## Human cortical brain microvessels from neonates and infants compared with children and young adults (1 to 216 of 867)

Microvessels were isolated from frozen post-mortem human cortex by homogenization, density centrifugation and capture on a fine mesh. This yields mainly blood–brain barrier endothelial cells with their basement membrane. Vessels from newborns and infants up to six months old are compared with those from donors of about 4 to 30 years. The barrier and the brain around it, including myelin, continue to mature over this period.

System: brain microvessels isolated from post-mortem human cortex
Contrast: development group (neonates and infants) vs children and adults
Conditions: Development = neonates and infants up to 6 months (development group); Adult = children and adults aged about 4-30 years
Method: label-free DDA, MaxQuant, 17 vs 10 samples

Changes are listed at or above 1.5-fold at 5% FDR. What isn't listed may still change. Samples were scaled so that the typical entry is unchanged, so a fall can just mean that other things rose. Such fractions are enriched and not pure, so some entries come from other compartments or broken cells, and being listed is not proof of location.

Of 6334 proteins tested, 387 were higher and 480 lower in “Development” than in “Adult”.

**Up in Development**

| symbol | fold change | consistent replicates |
| --- | --- | --- |
| NDUFAF7 | 60x | 11/11 |
| STRA6 | 41x | 17/17 |
| DCX | 36x | 17/17 |
| P3H3 | 28x | 16/16 |
| VAV2 | 18x | 13/13 |
| PRPF18 | 17x | 7/7 |
| IGF2BP3 | 13x | 15/15 |
| CXADR | 13x | 16/16 |
| DCHS1 | 13x | 17/17 |
| KIF21B | 12x | 14/16 |
| BTBD17 | 12x | 17/17 |
| COL11A1 | 11x | 15/15 |
| DNMT3A | 10x | 16/16 |
| MCM5 | 10x | 13/13 |
| H1-5 | 10x | 17/17 |
| FKRP | 9.8x | 11/13 |
| LTBP4 | 9.2x | 16/17 |
| NGFR | 8.8x | 14/14 |
| MCM7 | 8.2x | 16/16 |
| P3H1 | 8.1x | 17/17 |
| PCOLCE | 8.1x | 14/15 |
| H3C15 | 8x | 17/17 |
| FBN2 | 7.9x | 16/17 |
| COL5A1 | 7.6x | 15/17 |
| EPPK1 | 7.6x | 15/16 |
| OVCA2 | 7.5x | 8/8 |
| COL6A6 | 7.4x | 14/15 |
| HBG1 | 7.3x | 17/17 |
| SCARF2 | 7.2x | 12/12 |
| POGLUT2 | 7.2x | 14/14 |
| H3C1/H3-5 | 6.9x | 15/17 |
| GPSM1 | 6.9x | 15/15 |
| SLCO2A1 | 6.7x | 17/17 |
| FLRT2 | 6.6x | 15/16 |
| ISLR2 | 6.6x | 15/16 |
| MEF2C | 6.5x | 17/17 |
| SMURF1 | 6.3x | 10/10 |
| BAX | 6.3x | 16/17 |
| MMP25 | 6.3x | 14/14 |
| PAFAH1B3 | 6x | 14/17 |
| FKBP10 | 6x | 17/17 |
| MMP2 | 6x | 15/16 |
| SCUBE1 | 5.9x | 13/15 |
| TMEM201 | 5.8x | 17/17 |
| TNC | 5.8x | 17/17 |
| ATAT1 | 5.8x | 17/17 |
| CBARP | 5.8x | 10/11 |
| FBLN5 | 5.8x | 16/17 |
| PYGL | 5.7x | 14/15 |
| PSEN1 | 5.7x | 17/17 |
| PXDN | 5.6x | 17/17 |
| APOA4 | 5.6x | 15/15 |
| CCNK | 5.6x | 12/12 |
| NEO1 | 5.4x | 16/16 |
| RABGGTA | 5.4x | 7/8 |
| GPX7 | 5.4x | 16/17 |
| SPTLC2 | 5.3x | 16/17 |
| SMS | 5.3x | 8/9 |
| TRIM46 | 5.3x | 14/15 |
| FAM171A2 | 5.2x | 16/17 |
| PTK7 | 5.2x | 16/17 |
| NRXN2 | 5.2x | 17/17 |
| DPEP1 | 5.2x | 13/15 |
| UCHL3 | 5.2x | 7/7 |
| PURG | 5.1x | 16/16 |
| IGF2BP2 | 5.1x | 17/17 |
| CRTAP | 5.1x | 17/17 |
| CETN3 | 5.1x | 4/4 |
| SMOC1 | 5x | 16/16 |
| EMILIN3 | 4.9x | 16/17 |
| LAS1L | 4.9x | 16/17 |
| PLOD1 | 4.8x | 17/17 |
| JAK2 | 4.6x | 10/10 |
| ANKRD50 | 4.5x | 16/16 |
| XXYLT1 | 4.5x | 17/17 |
| TTYH2 | 4.4x | 12/12 |
| S1PR2 | 4.4x | 11/11 |
| CASP3 | 4.4x | 15/16 |
| CSNK1G1 | 4.3x | 11/13 |
| NAT14 | 4.3x | 17/17 |
| PPP1R14A | 4.3x | 9/9 |
| RCN3 | 4.3x | 16/17 |
| RBMXL1 | 4.3x | 15/16 |
| MAGED4 | 4.3x | 15/16 |
| PRICKLE2 | 4.2x | 13/13 |
| CD276 | 4.2x | 16/17 |
| YBX1 | 4.2x | 15/17 |
| GRAMD1A | 4.2x | 16/16 |
| SCN3B | 4.1x | 14/14 |
| PTPN13 | 4x | 6/6 |
| SARM1 | 4x | 17/17 |
| RBM12 | 4x | 16/16 |
| ICAM3 | 4x | 16/16 |
| ABCC1 | 3.9x | 8/9 |
| PHC3 | 3.9x | 11/11 |
| SYT3 | 3.9x | 10/10 |
| BOP1 | 3.9x | 14/16 |
| RTN2 | 3.9x | 13/16 |
| COL3A1 | 3.9x | 15/17 |
| COL1A1 | 3.8x | 15/17 |
| ZFPL1 | 3.8x | 14/16 |
| PTPRF | 3.8x | 14/14 |
| SERPINH1 | 3.7x | 17/17 |
| AFAP1L1 | 3.7x | 17/17 |
| PRRC2C | 3.7x | 14/14 |
| GARRE1 | 3.7x | 14/15 |

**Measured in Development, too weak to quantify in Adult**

| gene name | replicates detected |
| --- | --- |
| HBG2 | 17/17 |
| TMED3 | 15/17 |

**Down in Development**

| gene | fold change | consistent replicates |
| --- | --- | --- |
| PCDH17 | 110x | 12/12 |
| COL4A4 | 80x | 11/11 |
| MBP | 48x | 17/17 |
| FBLN7 | 39x | 10/10 |
| PTGDS | 34x | 16/16 |
| GALNT4 | 33x | 2/2 |
| S100A1 | 33x | 10/10 |
| S100A13 | 30x | 17/17 |
| ADAMTSL5 | 28x | 8/8 |
| MOG | 26x | 11/12 |
| COL4A3 | 26x | 14/14 |
| PLP1 | 26x | 16/17 |
| FTH1 | 24x | 17/17 |
| RCC2 | 23x | 17/17 |
| MYO16 | 21x | 3/3 |
| TNRC18 | 19x | 13/13 |
| PRSS23 | 18x | 11/11 |
| KANSL3 | 17x | 9/9 |
| APOD | 17x | 15/15 |
| SOD3 | 17x | 15/15 |
| MSH2 | 15x | 15/17 |
| CLDN11 | 15x | 16/16 |
| TPPP | 15x | 13/14 |
| SH3GL3 | 14x | 16/16 |
| FGF2 | 14x | 16/16 |
| EPDR1 | 14x | 10/10 |
| FTL | 13x | 12/12 |
| CREG1 | 12x | 9/9 |
| CRTAC1 | 12x | 17/17 |
| TUB | 12x | 14/14 |
| SGSM2 | 9.9x | 9/9 |
| PADI2 | 9.9x | 17/17 |
| MFAP4 | 9.2x | 17/17 |
| WASHC2A | 9.2x | 13/15 |
| CASQ2 | 9.2x | 3/3 |
| SIRT2 | 8.6x | 12/13 |
| GPNMB | 8.4x | 6/6 |
| PAPLN | 8.4x | 17/17 |
| PPT1 | 7.5x | 17/17 |
| CTSD | 7.5x | 17/17 |
| FHL5 | 7.3x | 16/16 |
| NPTX1 | 6.7x | 10/11 |
| IGHM | 6.6x | 17/17 |
| KANK1 | 6.5x | 16/16 |
| KCNAB2 | 6.5x | 16/16 |
| TUBA4A | 6.4x | 17/17 |
| NFATC2 | 6.3x | 16/17 |
| LANCL1 | 6.2x | 17/17 |
| DDAH1 | 6.2x | 12/14 |
| CD5L | 6.1x | 6/6 |
| TAGLN3 | 6.1x | 16/16 |
| ATIC | 6x | 16/17 |
| MMP28 | 5.9x | 6/6 |
| LAMA3 | 5.9x | 17/17 |
| ITGA8 | 5.9x | 11/11 |
| ABCA8 | 5.8x | 16/16 |
| TNFAIP2 | 5.8x | 7/8 |
| PSAP | 5.8x | 17/17 |
| MAP6 | 5.7x | 15/16 |
| RPH3A | 5.7x | 14/15 |
| AUH | 5.7x | 9/10 |
| ANKS1B | 5.5x | 13/15 |
| SLC2A4 | 5.5x | 8/8 |
| ARHGAP26 | 5.4x | 8/8 |
| SH3GL2 | 5.3x | 17/17 |
| C4BPA | 5.3x | 14/16 |
| NEFH | 5.3x | 17/17 |
| PACSIN1 | 5.3x | 16/17 |
| RMDN2 | 5.3x | 15/17 |
| TUBA8 | 5.2x | 17/17 |
| ADIRF | 5.2x | 10/10 |
| GGH | 5.2x | 6/8 |
| FGL2 | 5.2x | 13/13 |
| RPF1 | 5.2x | 11/12 |
| DENND4B | 5.1x | 6/6 |
| LYNX1 | 5.1x | 8/8 |
| ENPP4 | 5.1x | 6/6 |
| PDK3 | 5.1x | 16/16 |
| PNMA2 | 5x | 9/9 |
| LGALS3BP | 5x | 17/17 |
| GLUL | 5x | 15/17 |
| CNP | 4.9x | 16/17 |
| NEFL | 4.9x | 17/17 |
| IGLC2/IGLC3/IGLC6 | 4.9x | 17/17 |
| APOB | 4.9x | 15/17 |
| SOD1 | 4.9x | 14/16 |
| IGKC | 4.8x | 17/17 |
| PITHD1 | 4.8x | 13/15 |
| SPECC1 | 4.7x | 14/14 |
| TLR3 | 4.6x | 12/13 |
| SLC4A10 | 4.6x | 12/13 |
| SNCA | 4.6x | 15/15 |
| TSC1 | 4.6x | 12/12 |
| MEGF6 | 4.6x | 17/17 |
| PDE1A | 4.5x | 6/7 |
| NTN4 | 4.5x | 15/15 |
| PCMT1 | 4.4x | 16/17 |
| PSME2 | 4.4x | 9/9 |
| QDPR | 4.4x | 7/8 |
| SLC35A4 | 4.4x | 13/14 |
| FBXL16 | 4.3x | 11/11 |
| SNCB | 4.3x | 5/5 |
| CD40 | 4.3x | 3/3 |
| MTMR6 | 4.3x | 12/13 |
| MYO1D | 4.3x | 17/17 |
| MAP1A | 4.2x | 17/17 |
| NFASC | 4.2x | 15/16 |

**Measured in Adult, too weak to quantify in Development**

| gene name | replicates detected |
| --- | --- |
| HSD11B1 | 10/10 |

In infant vessels, proteins of collagen synthesis and extracellular matrix assembly are higher (P3H1, P3H3, PCOLCE, COL5A1, COL11A1, FBN2), as are the replication factors MCM5 and MCM7, consistent with growing tissue. Fetal hemoglobin gamma chains are also higher, which reflects neonatal blood in the vessels. Collagen IV alpha-3 and alpha-4 are much lower in infants. Myelin and oligodendrocyte proteins (MBP, MOG, PLP1, CLDN11, TPPP) are also much lower in infants, but they mainly track the lower myelin content of the infant brain carried into the preparation, not a change in the barrier itself.